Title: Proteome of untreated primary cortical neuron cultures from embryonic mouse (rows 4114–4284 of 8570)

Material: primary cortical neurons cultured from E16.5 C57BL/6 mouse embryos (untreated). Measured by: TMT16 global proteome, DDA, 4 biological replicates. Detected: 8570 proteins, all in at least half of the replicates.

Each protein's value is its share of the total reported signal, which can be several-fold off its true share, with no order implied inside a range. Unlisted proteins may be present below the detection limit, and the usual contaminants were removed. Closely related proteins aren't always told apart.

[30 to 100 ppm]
{"gene name": "A830018L16Rik", "protein id": "Q8BZJ8", "name": "Uncharacterized protein C8orf34 homolog"}
{"gene name": "Acap3", "protein id": "Q6NXL5", "name": "Arf-GAP with coiled-coil, ANK repeat and PH domain-containing protein"}
{"gene name": "Adipor1", "protein id": "Q91VH1", "name": "Adiponectin receptor protein 1"}
{"gene name": "Akr1e2", "protein id": "Q9DCT1", "name": "1,5-anhydro-D-fructose reductase"}
{"gene name": "Alkbh6", "protein id": "Q8K2U2", "name": "Probable RNA/DNA demethylase ALKBH6"}
{"gene name": "Amer1", "protein id": "Q7TS75", "name": "APC membrane recruitment protein 1"}
{"gene name": "Ankrd44", "protein id": "B2RXR6", "name": "Serine/threonine-protein phosphatase 6 regulatory ankyrin repeat subunit B"}
{"gene name": "Apaf1", "protein id": "O88879", "name": "Apoptotic protease-activating factor 1"}
{"gene name": "Apba2", "protein id": "P98084", "name": "Amyloid-beta A4 precursor protein-binding family A member 2"}
{"gene name": "Araf", "protein id": "P04627", "name": "Serine/threonine-protein kinase A-Raf"}
{"gene name": "Arhgef1", "protein id": "Q61210", "name": "Rho guanine nucleotide exchange factor 1"}
{"gene name": "Ascc1", "protein id": "Q9D8Z1", "name": "Activating signal cointegrator 1 complex subunit 1"}
{"gene name": "Atp5f1e", "protein id": "P56382", "name": "ATP synthase F(1) complex subunit epsilon, mitochondrial"}
{"gene name": "Bcl2l1", "protein id": "Q64373", "name": "Bcl-2-like protein 1"}
{"gene name": "Bgn", "protein id": "P28653", "name": "Biglycan"}
{"gene name": "Bid", "protein id": "P70444", "name": "BH3-interacting domain death agonist"}
{"gene name": "Blvra", "protein id": "Q9CY64", "name": "Biliverdin reductase A"}
{"gene name": "Brd2", "protein id": "Q7JJ13", "name": "Bromodomain-containing protein 2"}
{"gene name": "Brd7", "protein id": "O88665", "name": "Bromodomain-containing protein 7"}
{"gene name": "Brinp1", "protein id": "Q920P3", "name": "BMP/retinoic acid-inducible neural-specific protein 1"}
{"gene name": "Brinp2", "protein id": "Q6DFY8", "name": "BMP/retinoic acid-inducible neural-specific protein 2"}
{"gene name": "Cbarp", "protein id": "Q66L44", "name": "Voltage-dependent calcium channel beta subunit-associated regulatory protein"}
{"gene name": "Cblb", "protein id": "Q3TTA7", "name": "E3 ubiquitin-protein ligase CBL-B"}
{"gene name": "Ccdc136", "protein id": "Q3TVA9", "name": "Coiled-coil domain-containing protein 136"}
{"gene name": "Ccnt1", "protein id": "Q9QWV9", "name": "Cyclin-T1"}
{"gene name": "Cd2bp2", "protein id": "Q9CWK3", "name": "CD2 antigen cytoplasmic tail-binding protein 2"}
{"gene name": "Cep41", "protein id": "Q99NF3", "name": "Centrosomal protein of 41 kDa"}
{"gene name": "Cnr1", "protein id": "P47746", "name": "Cannabinoid receptor 1"}
{"gene name": "Cox17", "protein id": "P56394", "name": "Cytochrome c oxidase copper chaperone"}
{"gene name": "Cpsf4", "protein id": "Q8BQZ5", "name": "Cleavage and polyadenylation specificity factor subunit 4"}
{"gene name": "Crabp1", "protein id": "P62965", "name": "Cellular retinoic acid-binding protein 1"}
{"gene name": "Creb1", "protein id": "Q01147", "name": "Cyclic AMP-responsive element-binding protein 1"}
{"gene name": "Dcaf6", "protein id": "Q9DC22", "name": "DDB1- and CUL4-associated factor 6"}
{"gene name": "Ddc", "protein id": "O88533", "name": "Aromatic-L-amino-acid decarboxylase"}
{"gene name": "Dennd1a", "protein id": "Q8K382", "name": "DENN domain-containing protein 1A"}
{"gene name": "Dgkb", "protein id": "Q6NS52", "name": "Diacylglycerol kinase beta"}
{"gene name": "Dhps", "protein id": "Q3TXU5", "name": "Deoxyhypusine synthase"}
{"gene name": "Eipr1", "protein id": "Q8K0G5", "name": "EARP and GARP complex-interacting protein 1"}
{"gene name": "Elapor1", "protein id": "A2AFS3", "name": "Endosome/lysosome-associated apoptosis and autophagy regulator 1"}
{"gene name": "Elmo1", "protein id": "Q8BPU7", "name": "Engulfment and cell motility protein 1"}
{"gene name": "Epc1", "protein id": "Q8C9X6", "name": "Enhancer of polycomb homolog 1"}
{"gene name": "Ext2", "protein id": "P70428", "name": "Exostosin-2"}
{"gene name": "Fam184b", "protein id": "Q0KK56", "name": "Protein FAM184B"}
{"gene name": "Fam91a1", "protein id": "Q3UVG3", "name": "Protein FAM91A1"}
{"gene name": "Fcho2", "protein id": "Q3UQN2", "name": "F-BAR domain only protein 2"}
{"gene name": "Foxp1", "protein id": "P58462", "name": "Forkhead box protein P1"}
{"gene name": "Fra10ac1", "protein id": "Q8BP78", "name": "Protein FRA10AC1 homolog"}
{"gene name": "Fyttd1", "protein id": "Q91Z49", "name": "UAP56-interacting factor"}
{"gene name": "Galns", "protein id": "Q571E4", "name": "N-acetylgalactosamine-6-sulfatase"}
{"gene name": "Galnt16", "protein id": "Q9JJ61", "name": "Polypeptide N-acetylgalactosaminyltransferase 16"}
{"gene name": "Garem1", "protein id": "Q3UFT3", "name": "GRB2-associated and regulator of MAPK protein"}
{"gene name": "Gde1", "protein id": "Q9JL56", "name": "Glycerophosphodiester phosphodiesterase 1"}
{"gene name": "Gnb4", "protein id": "P29387", "name": "Guanine nucleotide-binding protein subunit beta-4"}
{"gene name": "Gtf3c5", "protein id": "Q8R2T8", "name": "General transcription factor 3C polypeptide 5"}
{"gene name": "H2bu2/H2bc26", "protein id": "Q9D2U9", "name": "H2B.U histone 2"}
{"gene name": "Hacd3", "protein id": "Q8K2C9", "name": "Very-long-chain (3R)-3-hydroxyacyl-CoA dehydratase 3"}
{"gene name": "Hs6st2", "protein id": "Q80UW0", "name": "Heparan-sulfate 6-O-sulfotransferase 2"}
{"gene name": "Iqgap2", "protein id": "Q3UQ44", "name": "Ras GTPase-activating-like protein IQGAP2"}
{"gene name": "Itfg1", "protein id": "Q99KW9", "name": "T-cell immunomodulatory protein"}
{"gene name": "Jmjd6", "protein id": "Q9ERI5", "name": "Bifunctional arginine demethylase and lysyl-hydroxylase JMJD6"}
{"gene name": "Kctd13", "protein id": "Q8BGV7", "name": "BTB/POZ domain-containing adapter for CUL3-mediated RhoA degradation protein 1"}
{"gene name": "Kdm5c", "protein id": "P41230", "name": "Lysine-specific demethylase 5C"}
{"gene name": "Kifap3", "protein id": "P70188", "name": "Kinesin-associated protein 3"}
{"gene name": "Lrfn5", "protein id": "Q8BXA0", "name": "Leucine-rich repeat and fibronectin type-III domain-containing protein 5"}
{"gene name": "Lsm12", "protein id": "Q9D0R8", "name": "Protein LSM12"}
{"gene name": "Lsm14b", "protein id": "Q8BM41", "name": "LSM family member 14B"}
{"gene name": "Lxn", "protein id": "P70202", "name": "Latexin"}
{"gene name": "Lyrm7", "protein id": "Q9DA03", "name": "Complex III assembly factor LYRM7"}
{"gene name": "Lyst", "protein id": "P97412", "name": "Lysosomal-trafficking regulator"}
{"gene name": "Maea", "protein id": "Q4VC33", "name": "E3 ubiquitin-protein transferase MAEA"}
{"gene name": "Map1lc3b", "protein id": "Q9CQV6", "name": "Microtubule-associated protein 1 light chain 3 beta"}
{"gene name": "Mcat", "protein id": "Q8R3F5", "name": "Malonyl-CoA-acyl carrier protein transacylase, mitochondrial"}
{"gene name": "Mettl13", "protein id": "Q91YR5", "name": "eEF1A lysine and N-terminal methyltransferase"}
{"gene name": "Mkrn2", "protein id": "Q9ERV1", "name": "E3 ubiquitin-protein ligase makorin-2"}
{"gene name": "Mon1b", "protein id": "Q8BMQ8", "name": "Vacuolar fusion protein MON1 homolog B"}
{"gene name": "Mphosph6", "protein id": "Q9D1Q1", "name": "M-phase phosphoprotein 6"}
{"gene name": "Mpped1", "protein id": "Q91ZG2", "name": "Metallophosphoesterase domain-containing protein 1"}
{"gene name": "Mrpl27", "protein id": "Q99N92", "name": "Large ribosomal subunit protein bL27m"}
{"gene name": "Mrpl28", "protein id": "Q9D1B9", "name": "Large ribosomal subunit protein bL28m"}
{"gene name": "Mtif3", "protein id": "Q9CZD5", "name": "Translation initiation factor IF-3, mitochondrial"}
{"gene name": "Ndst1", "protein id": "Q3UHN9", "name": "Bifunctional heparan sulfate N-deacetylase/N-sulfotransferase 1"}
{"gene name": "Nherf1", "protein id": "P70441", "name": "Na(+)/H(+) exchange regulatory cofactor NHE-RF1"}
{"gene name": "Nit1", "protein id": "Q8VDK1", "name": "Deaminated glutathione amidase"}
{"gene name": "Nlgn3", "protein id": "Q8BYM5", "name": "Neuroligin-3"}
{"gene name": "Nr2c2", "protein id": "P49117", "name": "Nuclear receptor subfamily 2 group C member 2"}
{"gene name": "Nr2f1", "protein id": "Q60632", "name": "COUP transcription factor 1"}
{"gene name": "Nrf1", "protein id": "Q9WU00", "name": "Nuclear respiratory factor 1"}
{"gene name": "Nup160", "protein id": "Q9Z0W3", "name": "Nuclear pore complex protein Nup160"}
{"gene name": "Nyap2", "protein id": "Q8BM65", "name": "Neuronal tyrosine-phosphorylated phosphoinositide-3-kinase adapter 2"}
{"gene name": "Oplah", "protein id": "Q8K010", "name": "5-oxoprolinase"}
{"gene name": "Oxsm", "protein id": "Q9D404", "name": "3-oxoacyl-[acyl-carrier-protein] synthase, mitochondrial"}
{"gene name": "Pag1", "protein id": "Q3U1F9", "name": "Phosphoprotein associated with glycosphingolipid-enriched microdomains 1"}
{"gene name": "Pcbd2", "protein id": "Q9CZL5", "name": "Pterin-4-alpha-carbinolamine dehydratase 2"}
{"gene name": "Pcf11", "protein id": "G3X9Z4", "name": "Pre-mRNA cleavage complex 2 protein Pcf11"}
{"gene name": "Peg3", "protein id": "Q3URU2", "name": "Paternally-expressed gene 3 protein"}
{"gene name": "Pfkfb2", "protein id": "P70265", "name": "6-phosphofructo-2-kinase/fructose-2,6-bisphosphatase 2"}
{"gene name": "Phlpp2", "protein id": "Q8BXA7", "name": "PH domain leucine-rich repeat-containing protein phosphatase 2"}
{"gene name": "Pik3ca", "protein id": "P42337", "name": "Phosphatidylinositol 4,5-bisphosphate 3-kinase catalytic subunit alpha isoform"}
{"gene name": "Pnpla6", "protein id": "Q3TRM4", "name": "Patatin-like phospholipase domain-containing protein 6"}
{"gene name": "Pomgnt2", "protein id": "Q8BW41", "name": "Protein O-linked-mannose beta-1,4-N-acetylglucosaminyltransferase 2"}
{"gene name": "Pop1", "protein id": "Q9D4G5", "name": "Processing of precursor 1, ribonuclease P/MRP family, (S. cerevisiae)"}
{"gene name": "Ppox", "protein id": "P51175", "name": "Protoporphyrinogen oxidase"}
{"gene name": "Ppp2r5b", "protein id": "Q6PD28", "name": "Serine/threonine-protein phosphatase 2A 56 kDa regulatory subunit beta isoform"}
{"gene name": "Ppp4r3a", "protein id": "Q6P2K6", "name": "Serine/threonine-protein phosphatase 4 regulatory subunit 3A"}
{"gene name": "Prkar1b", "protein id": "P12849", "name": "cAMP-dependent protein kinase type I-beta regulatory subunit"}
{"gene name": "Psmb6", "protein id": "Q60692", "name": "Proteasome subunit beta type-6"}
{"gene name": "Ptpn5", "protein id": "P54830", "name": "Tyrosine-protein phosphatase non-receptor type 5"}
{"gene name": "Ptpn9", "protein id": "O35239", "name": "Tyrosine-protein phosphatase non-receptor type 9"}
{"gene name": "Pus1", "protein id": "Q9WU56", "name": "Pseudouridylate synthase 1 homolog"}
{"gene name": "Q3TQI7", "protein id": "Q3TQI7", "name": "Splicing factor C9orf78 homolog"}
{"gene name": "Qrich1", "protein id": "Q3UA37", "name": "Transcriptional regulator QRICH1"}
{"gene name": "Raver1", "protein id": "Q9CW46", "name": "Ribonucleoprotein PTB-binding 1"}
{"gene name": "Rbm19", "protein id": "Q8R3C6", "name": "Probable RNA-binding protein 19"}
{"gene name": "Rbm28", "protein id": "Q8CGC6", "name": "RNA-binding protein 28"}
{"gene name": "Rbm33", "protein id": "Q9CXK9", "name": "RNA-binding protein 33"}
{"gene name": "Rgma", "protein id": "Q6PCX7", "name": "Repulsive guidance molecule A"}
{"gene name": "Ric3", "protein id": "Q8BPM6", "name": "Protein RIC-3"}
{"gene name": "Rimbp2", "protein id": "A0A571BDA2", "name": "RIMS-binding protein 2"}
{"gene name": "Rpf2", "protein id": "Q9JJ80", "name": "Ribosome production factor 2 homolog"}
{"gene name": "Rps6kb1", "protein id": "Q8BSK8", "name": "Ribosomal protein S6 kinase beta-1"}
{"gene name": "Samhd1", "protein id": "Q60710", "name": "Deoxynucleoside triphosphate triphosphohydrolase SAMHD1"}
{"gene name": "Scn3a", "protein id": "A2ASI5", "name": "Sodium channel protein type 3 subunit alpha"}
{"gene name": "Sdk1", "protein id": "Q3UH53", "name": "Protein sidekick-1"}
{"gene name": "Sec13", "protein id": "Q9D1M0", "name": "Protein SEC13 homolog"}
{"gene name": "Sf3b4", "protein id": "Q8QZY9", "name": "Splicing factor 3B subunit 4"}
{"gene name": "Sh3bp4", "protein id": "Q921I6", "name": "SH3 domain-binding protein 4"}
{"gene name": "Smad3", "protein id": "Q8BUN5", "name": "Mothers against decapentaplegic homolog 3"}
{"gene name": "Smarcad1", "protein id": "Q04692", "name": "SWI/SNF-related matrix-associated actin-dependent regulator of chromatin subfamily A containing DEAD/H box 1"}
{"gene name": "Smpd1", "protein id": "Q04519", "name": "Sphingomyelin phosphodiesterase"}
{"gene name": "Smpd4", "protein id": "Q6ZPR5", "name": "Sphingomyelin phosphodiesterase 4"}
{"gene name": "Sox1/Sox21", "protein id": "P53783", "name": "Transcription factor SOX-1"}
{"gene name": "Sox6", "protein id": "P40645", "name": "Transcription factor SOX-6"}
{"gene name": "Spred2", "protein id": "Q924S7", "name": "Sprouty-related, EVH1 domain-containing protein 2"}
{"gene name": "Sra1", "protein id": "Q80VJ2", "name": "Steroid receptor RNA activator 1"}
{"gene name": "Ss18l1", "protein id": "Q8BW22", "name": "Calcium-responsive transactivator"}
{"gene name": "Ssna1", "protein id": "Q9JJ94", "name": "Microtubule nucleation factor SSNA1"}
{"gene name": "Sybu", "protein id": "Q8BHS8", "name": "Syntabulin"}
{"gene name": "Tbc1d22a", "protein id": "Q8R5A6", "name": "TBC1 domain family member 22A"}
{"gene name": "Tbk1", "protein id": "Q9WUN2", "name": "Serine/threonine-protein kinase TBK1"}
{"gene name": "Tex264", "protein id": "E9Q137", "name": "Testis-expressed protein 264 homolog"}
{"gene name": "Tfe3", "protein id": "Q64092", "name": "Transcription factor E3"}
{"gene name": "Thada", "protein id": "A8C756", "name": "tRNA (32-2'-O)-methyltransferase regulator THADA"}
{"gene name": "Timm22", "protein id": "Q9CQ85", "name": "Mitochondrial import inner membrane translocase subunit Tim22"}
{"gene name": "Tll1", "protein id": "Q62381", "name": "Tolloid-like protein 1"}
{"gene name": "Tmem109", "protein id": "Q3UBX0", "name": "Voltage-gated monoatomic cation channel TMEM109"}
{"gene name": "Tmx2", "protein id": "Q9D710", "name": "Thioredoxin-related transmembrane protein 2"}
{"gene name": "Tnrc6c", "protein id": "Q3UHC0", "name": "Trinucleotide repeat-containing gene 6C protein"}
{"gene name": "Tpbg", "protein id": "Q9Z0L0", "name": "Trophoblast glycoprotein"}
{"gene name": "Tpp1", "protein id": "O89023", "name": "Tripeptidyl-peptidase 1"}
{"gene name": "Trim24", "protein id": "Q64127", "name": "Transcription intermediary factor 1-alpha"}
{"gene name": "Trmt2a", "protein id": "Q8BNV1", "name": "tRNA (uracil-5-)-methyltransferase homolog A"}
{"gene name": "Ttpal", "protein id": "Q9D3D0", "name": "Alpha-tocopherol transfer protein-like"}
{"gene name": "Txndc15", "protein id": "Q6P6J9", "name": "Thioredoxin domain-containing protein 15"}
{"gene name": "Uba52", "protein id": "P62984", "name": "Ubiquitin-ribosomal protein eL40 fusion protein"}
{"gene name": "Uevld", "protein id": "Q3U1V6", "name": "Ubiquitin-conjugating enzyme E2 variant 3"}
{"gene name": "Ugdh", "protein id": "O70475", "name": "UDP-glucose 6-dehydrogenase"}
{"gene name": "Ulk1", "protein id": "O70405", "name": "Serine/threonine-protein kinase ULK1"}
{"gene name": "Usp20", "protein id": "Q8C6M1", "name": "Ubiquitin carboxyl-terminal hydrolase 20"}
{"gene name": "Utp15", "protein id": "Q8C7V3", "name": "U3 small nucleolar RNA-associated protein 15 homolog"}
{"gene name": "Vamp4", "protein id": "O70480", "name": "Vesicle-associated membrane protein 4"}
{"gene name": "Vstm2l", "protein id": "Q6PDS0", "name": "V-set and transmembrane domain-containing protein 2-like protein"}
{"gene name": "Wdr18", "protein id": "Q4VBE8", "name": "WD repeat-containing protein 18"}
{"gene name": "Wdr82", "protein id": "Q8BFQ4", "name": "WD repeat-containing protein 82"}
{"gene name": "Wif1", "protein id": "Q9WUA1", "name": "Wnt inhibitory factor 1"}
{"gene name": "Wls", "protein id": "Q6DID7", "name": "Protein wntless homolog"}
{"gene name": "Xylt1", "protein id": "Q811B1", "name": "Xylosyltransferase 1"}
{"gene name": "Zcchc8", "protein id": "Q9CYA6", "name": "Zinc finger CCHC domain-containing protein 8"}
{"gene name": "Zfp57", "protein id": "Q8C6P8", "name": "Zinc finger protein 57"}
{"gene name": "Zhx1", "protein id": "P70121", "name": "Zinc fingers and homeoboxes protein 1"}
{"gene name": "Znf318", "protein id": "Q99PP2", "name": "Zinc finger protein 318"}
{"gene name": "Znf462", "protein id": "B1AWL2", "name": "Zinc finger protein 462"}